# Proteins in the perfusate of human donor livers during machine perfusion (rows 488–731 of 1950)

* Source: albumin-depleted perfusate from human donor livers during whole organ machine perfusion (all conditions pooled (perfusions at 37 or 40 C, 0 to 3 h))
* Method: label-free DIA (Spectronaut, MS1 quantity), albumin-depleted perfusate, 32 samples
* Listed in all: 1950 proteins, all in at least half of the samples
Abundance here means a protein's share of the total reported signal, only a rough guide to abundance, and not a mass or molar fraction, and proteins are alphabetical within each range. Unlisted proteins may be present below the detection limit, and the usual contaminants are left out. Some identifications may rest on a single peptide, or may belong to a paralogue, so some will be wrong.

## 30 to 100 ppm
gene name	protein
AARS1	Alanine--tRNA ligase, cytoplasmic
ACTN1	Alpha-actinin-1
ACTR2	Actin-related protein 2
ADAMTSL2	ADAMTS-like protein 2
ADK	Adenosine kinase
ADSS1	Adenylosuccinate synthetase isozyme 1
AEBP1	Adipocyte enhancer-binding protein 1
AHNAK	Neuroblast differentiation-associated protein AHNAK
AHNAK2	Protein AHNAK2
AHSA1	Activator of 90 kDa heat shock protein ATPase homolog 1
AKR1B10	Aldo-keto reductase family 1 member B10
AKR1C3	Aldo-keto reductase family 1 member C3
AKR1D1	Aldo-keto reductase family 1 member D1
ALCAM	CD166 antigen
AP1G1	AP-1 complex subunit gamma-1
APEX1	DNA repair nuclease/redox regulator APEX1
APOA5	Apolipoprotein A-V
APOC2	Apolipoprotein C-II
APOC3	Apolipoprotein C-III
APOD	Apolipoprotein D
APP	Amyloid-beta precursor protein
APPL1	DCC-interacting protein 13-alpha
ARPC1A	Actin-related protein 2/3 complex subunit 1A
ASGR2	Asialoglycoprotein receptor 2
ASL	Argininosuccinate lyase
ATP6V1A	V-type proton ATPase catalytic subunit A
B4GALT1	Beta-1,4-galactosyltransferase 1
BLVRB	Flavin reductase (NADPH)
BTD	Biotinidase
CALR3	Calreticulin-3
CCL14	C-C motif chemokine 14
CCS	Copper chaperone for superoxide dismutase
CCT3	T-complex protein 1 subunit gamma
CD44	CD44 antigen
CDA	Cytidine deaminase
CDH2	Cadherin-2
CDH5	Cadherin-5
CFHR3	Complement factor H-related protein 3
CFP	Properdin
CLIP4	CAP-Gly domain-containing linker protein 4
CMPK1	UMP-CMP kinase
COL14A1	Collagen alpha-1(XIV) chain
COL6A3	Collagen alpha-3(VI) chain
COLEC11	Collectin-11
COMT	Catechol O-methyltransferase
CORO1A	Coronin-1A
CPNE3	Copine-3
CRISP3	Cysteine-rich secretory protein 3
CSRP1	Cysteine and glycine-rich protein 1
CTH	Cystathionine gamma-lyase
CTSS	Cathepsin S
CTSZ	Cathepsin Z
DDB1	DNA damage-binding protein 1
DEFA1/DEFA3	Neutrophil defensin 1
DIAPH1	Protein diaphanous homolog 1
DPYSL2	Dihydropyrimidinase-related protein 2
DPYSL3	Dihydropyrimidinase-related protein 3
EEF1B2	Elongation factor 1-beta
EEF1D	Elongation factor 1-delta
EHHADH	Peroxisomal bifunctional enzyme
EIF2S3	Eukaryotic translation initiation factor 2 subunit 3
EIF3B	Eukaryotic translation initiation factor 3 subunit B
EIF3CL/EIF3C	Eukaryotic translation initiation factor 3 subunit C-like protein
EIF3G	Eukaryotic translation initiation factor 3 subunit G
EIF5	Eukaryotic translation initiation factor 5
EIF5A	Eukaryotic translation initiation factor 5A-1
EML4	Echinoderm microtubule-associated protein-like 4
EPHX2	Bifunctional epoxide hydrolase 2
EPRS1	Bifunctional glutamate/proline--tRNA ligase
F11R	Junctional adhesion molecule A
F13A1	Coagulation factor XIII A chain
F13B	Coagulation factor XIII B chain
F7	Coagulation factor VII
FAHD2A	Oxaloacetate tautomerase FAHD2A, mitochondrial
FCN2	Ficolin-2
FKBP3	Peptidyl-prolyl cis-trans isomerase FKBP3
FKBP4	Peptidyl-prolyl cis-trans isomerase FKBP4
FRMPD1	FERM and PDZ domain-containing protein 1
G3BP1	Ras GTPase-activating protein-binding protein 1
G3BP2	Ras GTPase-activating protein-binding protein 2
GALE	UDP-glucose 4-epimerase
GALNT2	Polypeptide N-acetylgalactosaminyltransferase 2
GANAB	Neutral alpha-glucosidase AB
GATD3	Glutamine amidotransferase-like class 1 domain-containing protein 3, mitochondrial
GLDC	Glycine dehydrogenase (decarboxylating), mitochondrial
GLUD1	Glutamate dehydrogenase 1, mitochondrial
GMDS	GDP-mannose 4,6 dehydratase
GNB2	Guanine nucleotide-binding protein G(I)/G(S)/G(T) subunit beta-2
GSPT2	Eukaryotic peptide chain release factor GTP-binding subunit ERF3B
H2AC21	Histone H2A type 2-B
HAAO	3-hydroxyanthranilate 3,4-dioxygenase
HACD3	Very-long-chain (3R)-3-hydroxyacyl-CoA dehydratase 3
HDGF	Hepatoma-derived growth factor
HDGFL2	Hepatoma-derived growth factor-related protein 2
HECTD4	Probable E3 ubiquitin-protein ligase HECTD4
HNMT	Histamine N-methyltransferase
HNRNPD	Heterogeneous nuclear ribonucleoprotein D0
HNRNPF	Heterogeneous nuclear ribonucleoprotein F
HNRNPK	Heterogeneous nuclear ribonucleoprotein K
HPN	Serine protease hepsin
HSCB	Iron-sulfur cluster co-chaperone protein HscB
HSD17B4	Peroxisomal multifunctional enzyme type 2
HSD17B6	17-beta-hydroxysteroid dehydrogenase type 6
HSP90B1	Endoplasmin
HSPG2	Basement membrane-specific heparan sulfate proteoglycan core protein
HSPH1	Heat shock protein 105 kDa
HTRA1	Serine protease HTRA1
IGF2	Insulin-like growth factor 2
IGFBP2	Insulin-like growth factor-binding protein 2
IGFBP4	Insulin-like growth factor-binding protein 4
IGFBP7	Insulin-like growth factor-binding protein 7
IGHV1-2	Immunoglobulin heavy variable 1-2
IGHV2-26	Immunoglobulin heavy variable 2-26
IGHV3-13	Immunoglobulin heavy variable 3-13
IGHV3-43	Immunoglobulin heavy variable 3-43
IGHV3-64D	Immunoglobulin heavy variable 3-64D
IGHV3-72	Immunoglobulin heavy variable 3-72
IGHV5-10-1	Immunoglobulin heavy variable 5-10-1
IGKV1-12/IGKV1D-12	Immunoglobulin kappa variable 1-12
IGKV1-8/IGKV1-9	Immunoglobulin kappa variable 1-8
IGLV3-25	Immunoglobulin lambda variable 3-25
IGLV8-61	Immunoglobulin lambda variable 8-61
IL1RAP	Interleukin-1 receptor accessory protein
IL1RL1	Interleukin-1 receptor-like 1
ILK	Scaffold protein ILK
KCTD12	BTB/POZ domain-containing protein KCTD12
LAMP1	Lysosome-associated membrane glycoprotein 1
LASP1	LIM and SH3 domain protein 1
LDHB	L-lactate dehydrogenase B chain
LIPC	Hepatic triacylglycerol lipase
LIPN	Lipase member N
LPA	Apolipoprotein(a)
LRP1	Prolow-density lipoprotein receptor-related protein 1
LTA4H	Leukotriene A-4 hydrolase
LYPLA1	Acyl-protein thioesterase 1
LYZ	Lysozyme C
MAN1A1	Mannosyl-oligosaccharide 1,2-alpha-mannosidase IA
METAP1	Methionine aminopeptidase 1
MFAP4	Microfibril-associated glycoprotein 4
MPST	3-mercaptopyruvate sulfurtransferase
MVK	Mevalonate kinase
MYDGF	Myeloid-derived growth factor
NAGK	N-acetyl-D-glucosamine kinase
NANS	N-acetylneuraminate-9-phosphate synthase
NEK9	Serine/threonine-protein kinase Nek9
NOB1	RNA-binding protein NOB1
NPC2	NPC intracellular cholesterol transporter 2
NPM1	Nucleophosmin
NUCB1	Nucleobindin-1
NUDT5	ADP-sugar pyrophosphatase
OAF	Out at first protein homolog
OIT3	Oncoprotein-induced transcript 3 protein
OR5T2	Olfactory receptor 5T2
OSBP	Oxysterol-binding protein 1
OSMR	Oncostatin-M-specific receptor subunit beta
PABPC4	Polyadenylate-binding protein 4
PAH	Phenylalanine-4-hydroxylase
PARK7	Parkinson disease protein 7
PCK1	Phosphoenolpyruvate carboxykinase, cytosolic [GTP]
PCYT2	Ethanolamine-phosphate cytidylyltransferase
PDIA3	Protein disulfide-isomerase A3
PDLIM1	PDZ and LIM domain protein 1
PDZK1	Na(+)/H(+) exchange regulatory cofactor NHE-RF3
PF4	Platelet factor 4
PIGR	Polymeric immunoglobulin receptor
PIPOX	Peroxisomal sarcosine oxidase
PKM	Pyruvate kinase PKM
PLTP	Phospholipid transfer protein
PLXDC2	Plexin domain-containing protein 2
PPP1CA	Serine/threonine-protein phosphatase PP1-alpha catalytic subunit
PRDX4	Peroxiredoxin-4
PREP	Prolyl endopeptidase
PRKAA1	5'-AMP-activated protein kinase catalytic subunit alpha-1
PRKAR2A	cAMP-dependent protein kinase type II-alpha regulatory subunit
PRPS1	Ribose-phosphate pyrophosphokinase 1
PRTN3	Myeloblastin
PSMA2	Proteasome subunit alpha type-2
PSMA5	Proteasome subunit alpha type-5
PSMA7	Proteasome subunit alpha type-7
PSMB1	Proteasome subunit beta type-1
PSMB3	Proteasome subunit beta type-3
PSMB6	Proteasome subunit beta type-6
PTGDS	Prostaglandin-H2 D-isomerase
PZP	Pregnancy zone protein
QDPR	Dihydropteridine reductase
RAB5C	Ras-related protein Rab-5C
RAC1	Ras-related C3 botulinum toxin substrate 1
RAD23B	UV excision repair protein RAD23 homolog B
RAP1A	Ras-related protein Rap-1A
RHOA	Transforming protein RhoA
RMDN3	Regulator of microtubule dynamics protein 3
RNASE1	Ribonuclease pancreatic
RNF123	E3 ubiquitin-protein ligase RNF123
RO60	RNA-binding protein RO60
RPH3AL	Rab effector Noc2
RPL30	Large ribosomal subunit protein eL30
RPS12	Small ribosomal subunit protein eS12
RPS16	Small ribosomal subunit protein uS9
RPS25	Small ribosomal subunit protein eS25
RPS27A	Ubiquitin-ribosomal protein eS31 fusion protein
S100A9	Protein S100-A9
SAA1	Serum amyloid A-1 protein
SAA2	Serum amyloid A-2 protein
SAFB	Scaffold attachment factor B1
SAR1B	Small COPII coat GTPase SAR1B
SCP2	Sterol carrier protein 2
SCRN2	Secernin-2
SEC13	Protein SEC13 homolog
SEC24D	Protein transport protein Sec24D
SERPINB8	Serpin B8
SFPQ	Splicing factor, proline- and glutamine-rich
SHBG	Sex hormone-binding globulin
SHFL	Shiftless antiviral inhibitor of ribosomal frameshifting protein
SMOC1	SPARC-related modular calcium-binding protein 1
SNRNP200	U5 small nuclear ribonucleoprotein 200 kDa helicase
SNRPB/SNRPN	Small nuclear ribonucleoprotein-associated proteins B and B'
SNRPD2	Small nuclear ribonucleoprotein Sm D2
SNRPD3	Small nuclear ribonucleoprotein Sm D3
SNRPE	Small nuclear ribonucleoprotein E
SNX1	Sorting nexin-1
SRSF2/SRSF8	Serine/arginine-rich splicing factor 2
SSNA1	Microtubule nucleation factor SSNA1
STARD10	START domain-containing protein 10
STARD9	StAR-related lipid transfer protein 9
STAT3	Signal transducer and activator of transcription 3
STAU1	Double-stranded RNA-binding protein Staufen homolog 1
SUB1	Activated RNA polymerase II transcriptional coactivator p15
TFPI	Tissue factor pathway inhibitor
TGM2	Protein-glutamine gamma-glutamyltransferase 2
THUMPD1	THUMP domain-containing protein 1
TPSB2/TPSAB1/TPSD1	Tryptase beta-2
TUBB2A	Tubulin beta-2A chain
TXN	Thioredoxin
TXNDC5	Thioredoxin domain-containing protein 5
UBE2L3	Ubiquitin-conjugating enzyme E2 L3
UBE2R2	Ubiquitin-conjugating enzyme E2 R2
UBE2V1/UBE2V2	Ubiquitin-conjugating enzyme E2 variant 1
VARS1	Valine--tRNA ligase
VCP	Transitional endoplasmic reticulum ATPase
VPS35L	VPS35 endosomal protein-sorting factor-like
XRCC6	X-ray repair cross-complementing protein 6
YTHDF3/YTHDF1	YTH domain-containing family protein 3
YWHAG	14-3-3 protein gamma
ZYX	Zyxin